== A0A0D9SBF5 (Elongation factor 1-beta) in Chlorocebus sabaeus ==

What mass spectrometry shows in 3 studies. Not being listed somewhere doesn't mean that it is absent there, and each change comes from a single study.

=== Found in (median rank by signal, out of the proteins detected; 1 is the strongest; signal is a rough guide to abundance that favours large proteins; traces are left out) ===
  COS-7 cells; no. 530 of 7900 (1 study)
  Vero E6 cells (Chlorocebus sabaeus with Severe acute respiratory syndrome coronavirus 2); no. 990 of 5300 (2 studies, 960 to 1000)
  Vero E6 cells; no. 1600 of 6100 (1 study)